# HSPA4 (Heat shock protein family A (Hsp70) member 4) in Chlorocebus sabaeus

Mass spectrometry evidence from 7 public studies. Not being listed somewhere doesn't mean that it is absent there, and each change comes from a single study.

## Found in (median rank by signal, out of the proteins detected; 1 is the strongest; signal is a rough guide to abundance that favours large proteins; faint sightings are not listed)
* COS-7 cells; #190 of 7900 (1 study)
* Vero E6 cells (Chlorocebus sabaeus with Severe acute respiratory syndrome coronavirus 2); #250 of 2900 (6 studies, 90 to 420)
* Vero E6 cells; #340 of 5100 (2 studies, 92 to 580)